NUTF2 (Nuclear transport factor 2) in Felis catus

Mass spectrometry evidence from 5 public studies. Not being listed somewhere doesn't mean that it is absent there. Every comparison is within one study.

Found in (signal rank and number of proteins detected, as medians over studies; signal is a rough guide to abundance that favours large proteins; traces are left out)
urine; #76 of 200 (1 study)
oocytes; #430 of 3200 (1 study)
renal medulla; #980 of 2400 (1 study)
brain; #770 of 1300 (1 study)
skeletal muscle; #960 of 2100 (1 study)
renal cortex; #1300 of 2600 (1 study)
connective tissue; #1300 of 1800 (1 study)